== Metal ion transporter (PP_5322) in Pseudomonas putida [Q88C61] ==

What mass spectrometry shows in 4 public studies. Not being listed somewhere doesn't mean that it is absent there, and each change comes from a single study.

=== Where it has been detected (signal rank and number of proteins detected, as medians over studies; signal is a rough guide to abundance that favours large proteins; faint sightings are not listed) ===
- cultured cells	rank 1200 of 1900 (3 studies, 960 to 2500)

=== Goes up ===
- isoprenol vs no isoprenol [Pseudomonas putida KT2440 strain HGL0500 cultured in M9 glucose medium]: 1.8× (n=3)
- isoprenol vs no isoprenol [Pseudomonas putida KT2440 strain HGL0640 cultured in M9 glucose medium]: 2.5× (n=3)

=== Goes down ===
- CRISPRi PP_0368+PP_0751+PP_0812 vs control strain [Pseudomonas putida KT2440 CRISPRi strains engineered for isoprenol production]: 1.6× (n=3)
- CRISPRi PP_0751+PP_0814+PP_4189 vs control strain [Pseudomonas putida KT2440 CRISPRi strains engineered for isoprenol production]: 1.5× (n=3)
- CRISPRi PP_0812+PP_0813+PP_4189 vs control strain [Pseudomonas putida KT2440 CRISPRi strains engineered for isoprenol production]: 2.7× (n=3)